## Pseudomonas putida fliG, Flagellar motor switch protein FliG [Q88ET5]

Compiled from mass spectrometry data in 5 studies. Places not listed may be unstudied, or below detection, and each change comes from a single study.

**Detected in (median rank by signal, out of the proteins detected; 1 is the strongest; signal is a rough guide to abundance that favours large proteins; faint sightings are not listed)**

- cultured cells: no. 1300 of 2600 (5 studies, 700 to 2300)

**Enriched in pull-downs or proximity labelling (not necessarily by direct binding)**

- PQQ2 probe vs native PQQ [Pseudomonas putida KT2440 cells labeled in situ and enriched on streptavidin]: quantified only in PQQ2 probe (n=4)
- PQQ8 probe vs native PQQ [Pseudomonas putida KT2440 cells labeled in situ and enriched on streptavidin]: quantified only in PQQ8 probe (n=4)